# Brix domain-containing protein (CTHT_0004820) in Chaetomium thermophilum

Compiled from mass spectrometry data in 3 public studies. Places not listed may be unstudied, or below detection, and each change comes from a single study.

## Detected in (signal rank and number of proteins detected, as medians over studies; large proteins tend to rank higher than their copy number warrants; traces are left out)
• cultured cells: #1300 of 5000 (1 study)
• mycelium: #1300 of 3700 (1 study)

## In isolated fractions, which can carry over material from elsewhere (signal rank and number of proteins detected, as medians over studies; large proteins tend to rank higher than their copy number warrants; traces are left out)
• cultured cells, high-molecular-weight SEC fractions: #620 of 3000 (1 study)